CTHT_0042750 (General negative regulator of transcription subunit 1), Chaetomium thermophilum

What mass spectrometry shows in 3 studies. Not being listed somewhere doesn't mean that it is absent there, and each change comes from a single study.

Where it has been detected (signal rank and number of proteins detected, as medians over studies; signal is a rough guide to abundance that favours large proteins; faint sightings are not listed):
- mycelium: no. 210 of 3700 (1 study)
- cultured cells: no. 1700 of 5000 (1 study)

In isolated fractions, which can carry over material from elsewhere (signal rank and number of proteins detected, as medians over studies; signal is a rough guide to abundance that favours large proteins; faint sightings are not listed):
- cultured cells, high-molecular-weight SEC fractions: no. 420 of 3000 (1 study)